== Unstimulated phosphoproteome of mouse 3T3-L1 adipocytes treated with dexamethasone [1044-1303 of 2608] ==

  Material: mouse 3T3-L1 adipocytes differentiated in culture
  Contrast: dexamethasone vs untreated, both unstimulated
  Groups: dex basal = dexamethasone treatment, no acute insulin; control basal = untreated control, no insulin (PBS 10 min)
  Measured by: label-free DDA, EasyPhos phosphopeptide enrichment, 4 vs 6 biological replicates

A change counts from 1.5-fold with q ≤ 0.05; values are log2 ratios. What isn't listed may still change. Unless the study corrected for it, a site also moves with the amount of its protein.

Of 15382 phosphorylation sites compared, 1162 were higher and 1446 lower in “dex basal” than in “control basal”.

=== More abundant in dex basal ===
gene	residue	protein id	name	log2 ratio	q
Vipas39	S119	Q8BGQ1	Spermatogenesis-defective protein 39 homolog	+1.2	0.002
Ubn2	S1091	Q80WC1	Ubinuclein-2	+1.2	0.0009
Bcl9l	S944	Q67FY2	B-cell CLL/lymphoma 9-like protein	+1.2	0.03
Cic	S643	Q924A2	Protein capicua homolog	+1.2	0.005
Peg3	S14	Q3URU2	Paternally-expressed gene 3 protein	+1.2	0.02
Nherf1	S285	P70441	Na(+)/H(+) exchange regulatory cofactor NHE-RF1	+1.2	0.001
Klc4	S611	Q9DBS5	Kinesin light chain 4	+1.2	0.01
MGI:1916649	S95	Q8K207	Uncharacterized protein C1orf21 homolog	+1.2	0.05
Golgb1	S2655	E9PVZ8	Golgin B1	+1.2	0.001
Acin1	S454	Q9JIX8	Apoptotic chromatin condensation inducer in the nucleus	+1.2	0.007
Znf185	S18	Q62394	Zinc finger protein 185	+1.2	0.0006
Eif4b	S406	Q8BGD9	Eukaryotic translation initiation factor 4B	+1.2	0.006
Golga4	S93	Q91VW5	Golgin subfamily A member 4	+1.2	0.002
Eif4b	S409	Q8BGD9	Eukaryotic translation initiation factor 4B	+1.2	0.006
Stim1	S512	P70302	Stromal interaction molecule 1	+1.2	0.003
Acly	T447	Q91V92	ATP-citrate synthase	+1.2	0.005
Bcl9	S906	Q9D219	B-cell CLL/lymphoma 9 protein	+1.2	0.02
Hnrnpa1	S199	P49312	Heterogeneous nuclear ribonucleoprotein A1	+1.2	0.003
Tns1	S1054	E9Q0S6	Tensin-1	+1.2	0.004
Clip2	S353	Q9Z0H8	CAP-Gly domain-containing linker protein 2	+1.2	0.004
Atxn2	S573	O70305	Ataxin-2	+1.2	0.05
Ppp1r11	T80	Q8K1L5	E3 ubiquitin-protein ligase PPP1R11	+1.2	0.02
Slk	S777	O54988	STE20-like serine/threonine-protein kinase	+1.2	0.002
Chchd3	S29	Q9CRB9	MICOS complex subunit Mic19	+1.2	0.004
Wnk4	S1052	Q80UE6	Serine/threonine-protein kinase WNK4	+1.2	0.005
Mia2	S1185	Q91ZV0	Melanoma inhibitory activity protein 2	+1.2	0.005
Cnbp	S49	P53996	CCHC-type zinc finger nucleic acid binding protein	+1.2	0.004
Lmnb2	S427	P21619	Lamin-B2	+1.2	0.0008
Srrm1	S713	Q52KI8	Serine/arginine repetitive matrix protein 1	+1.2	0.03
Ensa	S109	P60840	Alpha-endosulfine	+1.2	0.002
Cpeb2	S21	Q812E0	Cytoplasmic polyadenylation element-binding protein 2	+1.2	0.0008
H1-2	S36	P15864	Histone H1.2	+1.2	0.01
Crybg1	S489	A0A0G2JG52	Crystallin beta-gamma domain containing 1	+1.2	0.01
Pnn	S700	O35691	Pinin	+1.2	0.05
Hspe1	S51	Q64433	10 kDa heat shock protein, mitochondrial	+1.2	0.005
R3hdm1	S1007	E9Q9Q2	R3H domain containing 1	+1.2	0.002
Brwd1	T1926	Q921C3	Bromodomain and WD repeat-containing protein 1	+1.2	0.05
Fam117b	S302	Q3U3E2	Protein FAM117B	+1.2	0.01
Apbb2	S330	Q9DBR4	Amyloid beta precursor protein binding family B member 2	+1.2	0.0006
Cdc42ep4	S116	Q9JM96	Cdc42 effector protein 4	+1.2	0.01
Dcaf10	S98	A2AKB9	DDB1- and CUL4-associated factor 10	+1.2	0.0008
Mef2a	S233	Q60929	Myocyte-specific enhancer factor 2A	+1.2	0.001
Pdia6	S129	Q922R8	Protein disulfide-isomerase A6	+1.2	0.003
Camkk1	S458	Q8VBY2	Calcium/calmodulin-dependent protein kinase kinase 1	+1.2	0.002
Nrip1	S519	Q8CBD1	Nuclear receptor-interacting protein 1	+1.2	0.005
Zc3h4	T40	Q6ZPZ3	Zinc finger CCCH domain-containing protein 4	+1.2	0.006
Sh3gl1	S288	Q62419	Endophilin-A2	+1.2	0.02
Ahnak	S4648	E9Q616	AHNAK nucleoprotein	+1.2	0.004
Vim	S214	P20152	Vimentin	+1.2	0.002
Tlr9	S423	Q9EQU3	Toll-like receptor 9	+1.2	0.01
Tns1	S971	E9Q0S6	Tensin-1	+1.2	0.0005
Rad52	S230	P43352	DNA repair protein RAD52 homolog	+1.2	0.01
Layn	Y292	Q8C351	Layilin	+1.2	0.01
Pcca	S248	Q91ZA3	Propionyl-CoA carboxylase alpha chain, mitochondrial	+1.2	0.04
Znf318	Y726	Q99PP2	Zinc finger protein 318	+1.2	0.01
Kctd15	S35	Q8K0E1	BTB/POZ domain-containing protein KCTD15	+1.2	0.01
Dennd4c	S1556	A6H8H2	DENN domain-containing protein 4C	+1.2	0.01
Gpatch8	S735	A2A6A1	G patch domain-containing protein 8	+1.2	0.01
Tnrc6b	S913	Q8BKI2	Trinucleotide repeat-containing gene 6B protein	+1.2	0.04
Cavin2	S390	Q63918	Caveolae-associated protein 2	+1.2	0.03
Camkk2	S511	Q8C078	Calcium/calmodulin-dependent protein kinase kinase 2	+1.2	0.002
Cavin1	S368	O54724	Caveolae-associated protein 1	+1.2	0.02
Acin1	S1328	Q9JIX8	Apoptotic chromatin condensation inducer in the nucleus	+1.2	0.02
Flna	T2599	Q8BTM8	Filamin-A	+1.2	0.05
Prdx6	T44	O08709	Peroxiredoxin-6	+1.2	0.006
Pdhx	S163	Q8BKZ9	Pyruvate dehydrogenase protein X component, mitochondrial	+1.2	0.002
Ahnak	S5542	E9Q616	AHNAK nucleoprotein	+1.2	0.05
Plin3	S245	Q9DBG5	Perilipin-3	+1.2	0.02
Tmem176b	S253	Q9R1Q6	Transmembrane protein 176B	+1.1	0.03
Vim	S299	P20152	Vimentin	+1.1	0.02
Srsf9	S198 and/or S200	Q9D0B0	Serine/arginine-rich splicing factor 9	+1.1	0.003
Lmna	S390 and/or S392	P48678	Prelamin-A/C	+1.1	0.001
Wnk4	S128	Q80UE6	Serine/threonine-protein kinase WNK4	+1.1	0.05
Arhgef5	S593	E9Q7D5	Rho guanine nucleotide exchange factor 5	+1.1	0.0006
Sgta	S307	Q8BJU0	Small glutamine-rich tetratricopeptide repeat-containing protein alpha	+1.1	0.002
Tab3	S387	Q571K4	TGF-beta-activated kinase 1 and MAP3K7-binding protein 3	+1.1	0.004
Alpl	S110	P09242	Alkaline phosphatase, tissue-nonspecific isozyme	+1.1	0.003
Golga4	T39	Q91VW5	Golgin subfamily A member 4	+1.1	0.03
Kctd15	S38	Q8K0E1	BTB/POZ domain-containing protein KCTD15	+1.1	0.009
Mlxipl	S378	Q99MZ3	Carbohydrate-responsive element-binding protein	+1.1	0.01
Taf3	T333	Q5HZG4	Transcription initiation factor TFIID subunit 3	+1.1	0.005
Rab11fip2	S277	G3XA57	Rab11 family-interacting protein 2	+1.1	0.002
Cbx5	S93	Q61686	Chromobox protein homolog 5	+1.1	0.001
Plcb3	S537	P51432	1-phosphatidylinositol 4,5-bisphosphate phosphodiesterase beta-3	+1.1	0.02
Sh3pxd2a	S1008	O89032	SH3 and PX domain-containing protein 2A	+1.1	0.0006
Inpp5f	S946	Q8CDA1	Phosphatidylinositide phosphatase SAC2	+1.1	0.0009
Erbin	S840	Q80TH2	Erbin	+1.1	0.002
Cavin2	S308	Q63918	Caveolae-associated protein 2	+1.1	0.002
Ahnak	S2000	E9Q616	AHNAK nucleoprotein	+1.1	0.009
Pvr	S384	Q8K094	Poliovirus receptor	+1.1	0.04
Dmxl2	S1152	Q8BPN8	DmX-like protein 2	+1.1	0.02
Mcrip2	S82	Q9CQB2	MAPK regulated corepressor interacting protein 2	+1.1	0.02
Rmdn3	S81	Q3UJU9	Regulator of microtubule dynamics protein 3	+1.1	0.01
Tns1	S963	E9Q0S6	Tensin-1	+1.1	0.03
Lmna	S301	P48678	Prelamin-A/C	+1.1	0.006
Yap1	S123	P46938	Transcriptional coactivator YAP1	+1.1	0.03
Cobll1	S770	Q3UMF0	Cordon-bleu protein-like 1	+1.1	0.002
Map1a	T1633	Q9QYR6	Microtubule-associated protein 1A	+1.1	0.05
Aff1	S191	O88573	AF4/FMR2 family member 1	+1.1	0.03
Dnttip2	S37	Q8R2M2	Deoxynucleotidyltransferase terminal-interacting protein 2	+1.1	0.03
Dnttip2	S42	Q8R2M2	Deoxynucleotidyltransferase terminal-interacting protein 2	+1.1	0.03
Dnttip2	S39	Q8R2M2	Deoxynucleotidyltransferase terminal-interacting protein 2	+1.1	0.03
Nherf1	S273	P70441	Na(+)/H(+) exchange regulatory cofactor NHE-RF1	+1.1	0.02
Ccdc86	S194	Q9JJ89	Coiled-coil domain-containing protein 86	+1.1	0.002
Fip1l1	T481	Q9D824	Pre-mRNA 3'-end-processing factor FIP1	+1.1	0.04
Nup35	S258	Q8R4R6	Nucleoporin NUP35	+1.1	0.005
Pacsin3	T324	Q99JB8	Protein kinase C and casein kinase II substrate protein 3	+1.1	0.04
Iws1	S667	Q8C1D8	Protein IWS1 homolog	+1.1	0.006
Cobll1	S1266	Q3UMF0	Cordon-bleu protein-like 1	+1.1	0.04
Nucks1	S214	Q80XU3	Nuclear ubiquitous casein and cyclin-dependent kinase substrate 1	+1.1	0.01
Erbin	S1125	Q80TH2	Erbin	+1.1	0.006
MGI:2444899	S337	Q3UE31	Uncharacterized protein KIAA0930 homolog	+1.1	0.03
Ubxn1	S270	Q922Y1	UBX domain-containing protein 1	+1.1	0.004
Snn	S49	P61807	Stannin	+1.1	0.05
Kif13b	S1798	A0A286YCV9	Kinesin family member 13B	+1.1	0.001
Irs2	S362	P81122	Insulin receptor substrate 2	+1.1	0.002
Srrm2	S1630	Q8BTI8	Serine/arginine repetitive matrix protein 2	+1.1	0.003
Acacb	S185	E9Q4Z2	Acetyl-CoA carboxylase 2	+1.1	0.03
Hmga1	S36	P17095	High mobility group protein HMG-I/HMG-Y	+1.1	0.006
Itsn1	S895	Q9Z0R4	Intersectin-1	+1.1	0.001
Dlc1	S159	Q9R0Z9	Rho GTPase-activating protein 7	+1.1	0.0009
Znrf2	S75	Q71FD5	E3 ubiquitin-protein ligase ZNRF2	+1.1	0.0009
Maf1	S75	Q9D0U6	Repressor of RNA polymerase III transcription MAF1 homolog	+1.1	0.05
Snx2	S185	Q9CWK8	Sorting nexin-2	+1.1	0.007
Ahnak	S5350	E9Q616	AHNAK nucleoprotein	+1.1	0.01
Eeig2	S195	Q8BQS4	EEIG family member 2	+1.1	0.03
Tfap4	S124	Q9JIZ5	Activator protein 4	+1.1	0.002
Bod1l	S632	E9Q6J5	Biorientation of chromosomes in cell division protein 1-like 1	+1.1	0.002
Ncor1	S1540	Q60974	Nuclear receptor corepressor 1	+1.1	0.003
Ankrd17	S2043	Q99NH0	Ankyrin repeat domain-containing protein 17	+1.1	0.02

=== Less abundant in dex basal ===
symbol	residue	accession	protein name	log2 ratio	q
Msh6	S137	P54276	DNA mismatch repair protein Msh6	-1.4	0.02
Trip12	S1024	G5E870	E3 ubiquitin-protein ligase TRIP12	-1.4	0.0009
Mycbp2	S2861	Q7TPH6	E3 ubiquitin-protein ligase MYCBP2	-1.4	0.0009
Adgrl2	S1458	Q8JZZ7	Adhesion G protein-coupled receptor L2	-1.4	0.001
Bltp3b	S888	A2RSJ4	Bridge-like lipid transfer protein family member 3B	-1.4	0.04
Zfp619	S315	G3X9T2	Zinc finger protein 619	-1.4	0.03
Ppp2r5a	S41	Q6PD03	Serine/threonine-protein phosphatase 2A 56 kDa regulatory subunit alpha isoform	-1.4	0.0009
Acly	S653	Q91V92	ATP-citrate synthase	-1.4	0.003
Sipa1l2	T1653	Q80TE4	Signal-induced proliferation-associated 1-like protein 2	-1.4	0.02
Akap1	S428	O08715	A-kinase anchor protein 1, mitochondrial	-1.4	0.002
Unc119	S41	Q9Z2R6	Protein unc-119 homolog A	-1.4	0.007
Flcn	S62	Q8QZS3	Folliculin	-1.4	0.004
Mcc	S355	E9PWI3	Mutated in colorectal cancers	-1.4	0.02
Stk39	T366	Q9Z1W9	STE20/SPS1-related proline-alanine-rich protein kinase	-1.4	0.003
Map3k5	S1036 and/or S1040	O35099	Mitogen-activated protein kinase kinase kinase 5	-1.4	0.002
Arhgap31	S272	A6X8Z5	Rho GTPase-activating protein 31	-1.4	0.0008
Ppp1r3d	S113	A2AJW4	Protein phosphatase 1 regulatory subunit	-1.4	0.001
Phka2	S979	Q8BWJ3	Phosphorylase b kinase regulatory subunit alpha, liver isoform	-1.4	0.01
Arfgef2	S1520	A2A5R2	Brefeldin A-inhibited guanine nucleotide-exchange protein 2	-1.4	0.02
Plekhm1	S291	Q7TSI1	Pleckstrin homology domain-containing family M member 1	-1.4	0.04
Syne2	T4195	Q6ZWQ0	Nesprin-2	-1.4	0.04
Timm17b	T155	Q9Z0V7	Mitochondrial import inner membrane translocase subunit Tim17-B	-1.4	0.008
Epb41l1	S677	Q9Z2H5	Band 4.1-like protein 1	-1.4	0.001
Arhgef2	S151	Q60875	Rho guanine nucleotide exchange factor 2	-1.4	0.002
Cdc42bpa	S1708	Q3UU96	Serine/threonine-protein kinase MRCK alpha	-1.4	0.0002
Pnpla6	S431	Q3TRM4	Patatin-like phospholipase domain-containing protein 6	-1.4	0.007
Tsc2	S1412	Q61037	Tuberin	-1.4	0.0005
Sipa1l2	S163	Q80TE4	Signal-induced proliferation-associated 1-like protein 2	-1.4	0.0009
Hsp90ab1	S445	P11499	Heat shock protein HSP 90-beta	-1.4	0.007
Irs1	S1074	P35569	Insulin receptor substrate 1	-1.4	0.001
Ppp1r3d	S25	A2AJW4	Protein phosphatase 1 regulatory subunit	-1.4	0.007
Tmem192	T266	Q9CXT7	Transmembrane protein 192	-1.4	0.02
Cdc42ep3	S75	Q9CQC5	Cdc42 effector protein 3	-1.4	0.02
Akap12	S615	Q9WTQ5	A-kinase anchor protein 12	-1.4	0.007
Tjp2	Y1134	Q9Z0U1	Tight junction protein 2	-1.4	0.03
Slc4a4	S245	O88343	Electrogenic sodium bicarbonate cotransporter 1	-1.4	0.003
Kdm4a	T361	Q8BW72	Lysine-specific demethylase 4A	-1.4	0.02
Gpi	S237	P06745	Glucose-6-phosphate isomerase	-1.4	0.0009
Gramd4	S75	Q8CB44	GRAM domain-containing protein 4	-1.4	0.003
Ifitm3	Y20	Q9CQW9	Interferon-induced transmembrane protein 3	-1.4	0.006
Add3	S681	Q9QYB5	Gamma-adducin	-1.4	0.01
Mid1ip1	S71	Q9CQ20	Mid1-interacting protein 1	-1.4	0.009
Farp2	S1058	Q91VS8	FERM, ARHGEF and pleckstrin domain-containing protein 2	-1.4	0.01
Pdlim2	S134	Q8R1G6	PDZ and LIM domain protein 2	-1.4	0.005
Hadhb	S412	Q99JY0	Trifunctional enzyme subunit beta, mitochondrial	-1.3	0.001
Zbtb20	T360	Q8K0L9	Zinc finger and BTB domain-containing protein 20	-1.3	0.02
Sipa1l1	S208	Q8C0T5	Signal-induced proliferation-associated 1-like protein 1	-1.3	0.004
Mtus1	S1023	Q5HZI1	Microtubule-associated tumor suppressor 1 homolog	-1.3	0.02
Mcm2	T25	P97310	DNA replication licensing factor MCM2	-1.3	0.005
Abca2	S1327 and/or S1331	P41234	ATP-binding cassette sub-family A member 2	-1.3	0.001
Sorbs1	S345	Q62417	Sorbin and SH3 domain-containing protein 1	-1.3	0.001
Rps6ka3	S369	P18654	Ribosomal protein S6 kinase alpha-3	-1.3	0.0005
Rps6ka3	S715	P18654	Ribosomal protein S6 kinase alpha-3	-1.3	0.001
Zfyve26	S607	Q5DU37	Zinc finger FYVE domain-containing protein 26	-1.3	0.05
Depdc5	S1518	P61460	GATOR1 complex protein DEPDC5	-1.3	0.02
Fasn	T976	P19096	Fatty acid synthase	-1.3	0.01
Akap1	T423	O08715	A-kinase anchor protein 1, mitochondrial	-1.3	0.01
Limch1	S757	Q3UH68	LIM and calponin homology domains-containing protein 1	-1.3	0.0003
Sptbn1	S2340	Q62261	Spectrin beta chain, non-erythrocytic 1	-1.3	0.001
Ahnak	S2259	E9Q616	AHNAK nucleoprotein	-1.3	0.01
Rcn1	S74	Q05186	Reticulocalbin-1	-1.3	0.003
Ranbp10	S386	Q6VN19	Ran-binding protein 10	-1.3	0.02
Radil	Y858	Q69Z89	Ras-associating and dilute domain-containing protein	-1.3	0.02
Gpd1	S283	P13707	Glycerol-3-phosphate dehydrogenase [NAD(+)], cytoplasmic	-1.3	0.006
Irs1	S3	P35569	Insulin receptor substrate 1	-1.3	0.008
Als2	S477	Q920R0	Alsin	-1.3	0.004
Plin1	S425	Q8CGN5	Perilipin-1	-1.3	0.004
Wrn	S1049	O09053	Bifunctional 3'-5' exonuclease/ATP-dependent helicase WRN	-1.3	0.03
Sipa1l2	S1650	Q80TE4	Signal-induced proliferation-associated 1-like protein 2	-1.3	0.001
Akap12	S371	Q9WTQ5	A-kinase anchor protein 12	-1.3	0.002
Anln	S637	Q8K298	Anillin	-1.3	0.004
Macf1	S3082	Q9QXZ0	Microtubule-actin cross-linking factor 1, isoforms 1/2/3/4	-1.3	0.0001
Aak1	S21	Q3UHJ0	AP2-associated protein kinase 1	-1.3	0.04
Parva	S4 and/or S8	Q9EPC1	Alpha-parvin	-1.3	0.0009
Rtn4	S109	Q99P72	Reticulon-4	-1.3	0.004
Marcksl1	T85	P28667	MARCKS-related protein	-1.3	0.005
Epb41l1	S430	Q9Z2H5	Band 4.1-like protein 1	-1.3	0.002
Phldb2	S411	Q8K1N2	Pleckstrin homology-like domain family B member 2	-1.3	0.0003
Git1	S371	Q68FF6	ARF GTPase-activating protein GIT1	-1.3	0.03
Tgoln1	S267	Q62313	Trans-Golgi network integral membrane protein 1	-1.3	0.0002
Samd14	T181	Q8K070	Sterile alpha motif domain-containing protein 14	-1.3	0.02
Samd14	S179	Q8K070	Sterile alpha motif domain-containing protein 14	-1.3	0.02
Arfgef2	S1521	A2A5R2	Brefeldin A-inhibited guanine nucleotide-exchange protein 2	-1.3	0.005
Rab12	S20	P35283	Ras-related protein Rab-12	-1.3	0.0005
Bltp3a	S936	B2KF50	Bridge-like lipid transfer protein family member 3A	-1.3	0.001
Akap12	S350	Q9WTQ5	A-kinase anchor protein 12	-1.3	0.01
Septin5	S225	Q9Z2Q6	Septin-5	-1.3	0.001
Arhgef2	S646	Q60875	Rho guanine nucleotide exchange factor 2	-1.3	0.001
Traf2	S11	P39429	TNF receptor-associated factor 2	-1.3	0.02
Tp53bp1	S382	P70399	TP53-binding protein 1	-1.3	0.005
Ppp2r5a	S42	Q6PD03	Serine/threonine-protein phosphatase 2A 56 kDa regulatory subunit alpha isoform	-1.3	0.003
Ralgapa2	S376	A3KGS3	Ral GTPase-activating protein subunit alpha-2	-1.3	0.04
Mtmr2	S58	Q9Z2D1	Phosphatidylinositol-3,5-bisphosphate 3-phosphatase MTMR2	-1.3	0.003
Mid1ip1	S74	Q9CQ20	Mid1-interacting protein 1	-1.3	0.03
Slc16a1	T462	P53986	Monocarboxylate transporter 1	-1.3	0.0004
Tmem175	S13	Q9CXY1	Endosomal/lysosomal proton channel TMEM175	-1.3	0.01
Sod1	S108	P08228	Superoxide dismutase [Cu-Zn]	-1.3	0.004
Ripor1	S347	Q68FE6	Rho family-interacting cell polarization regulator 1	-1.3	0.02
Epb41l2	Y606	O70318	Band 4.1-like protein 2	-1.3	0.02
Stard3nl	S39	Q9DCI3	STARD3 N-terminal-like protein	-1.3	0.003
Copa	S402	Q8CIE6	Coatomer subunit alpha	-1.3	0.006
Limch1	S719	Q3UH68	LIM and calponin homology domains-containing protein 1	-1.3	0.0005
Znf423	S612	Q80TS5	Zinc finger protein 423	-1.3	0.005
Eml3	S199	Q8VC03	Echinoderm microtubule-associated protein-like 3	-1.3	0.002
Glcci1	S384	Q8K3I9	Glucocorticoid-induced transcript 1 protein	-1.3	0.02
Trarg1	S84	Q8C838	Trafficking regulator of GLUT4 1	-1.3	0.0003
Bcar1	S643	Q61140	Breast cancer anti-estrogen resistance protein 1	-1.3	0.0002
Tnks1bp1	S300	P58871	182 kDa tankyrase-1-binding protein	-1.3	0.003
Trarg1	S85	Q8C838	Trafficking regulator of GLUT4 1	-1.3	0.0004
Psd	S720	Q5DTT2	PH and SEC7 domain-containing protein 1	-1.3	0.003
Map1a	S644	Q9QYR6	Microtubule-associated protein 1A	-1.3	0.008
Nedd4l	S477	Q8CFI0	E3 ubiquitin-protein ligase NEDD4-like	-1.3	0.001
Ahnak	S2656	E9Q616	AHNAK nucleoprotein	-1.3	0.03
Frat1	S243	P70339	Proto-oncogene FRAT1	-1.3	0.004
Ablim1	S496	Q8K4G5	Actin-binding LIM protein 1	-1.3	0.002
Smoc1	S310	Q8BLY1	SPARC-related modular calcium-binding protein 1	-1.3	0.03
Ubr4	S457	A2AN08	E3 ubiquitin-protein ligase UBR4	-1.3	0.003
Arhgap31	T852	A6X8Z5	Rho GTPase-activating protein 31	-1.3	0.05
Frat1	S246	P70339	Proto-oncogene FRAT1	-1.3	0.003
Znf608	T480	Q56A10	Zinc finger protein 608	-1.3	0.008
Arhgef12	S1327	Q8R4H2	Rho guanine nucleotide exchange factor 12	-1.3	0.002
Dab2ip	S702	Q3UHC7	Disabled homolog 2-interacting protein	-1.3	0.001
Sh3bp2	S414	Q06649	SH3 domain-binding protein 2	-1.3	0.03
Sox5	T131	P35710	Transcription factor SOX-5	-1.3	0.009
Pcif1	T150	P59114	mRNA (2'-O-methyladenosine-N(6)-)-methyltransferase	-1.3	0.05
Arhgap35	S975	Q91YM2	Rho GTPase-activating protein 35	-1.2	0.03
Acaca	S1258 and/or S1262	Q5SWU9	Acetyl-CoA carboxylase 1	-1.2	0.004
Arhgap35	T1173	Q91YM2	Rho GTPase-activating protein 35	-1.2	0.04
Trps1	S1066	Q925H1	Zinc finger transcription factor Trps1	-1.2	0.0006
Kank2	T178	Q8BX02	KN motif and ankyrin repeat domain-containing protein 2	-1.2	0.02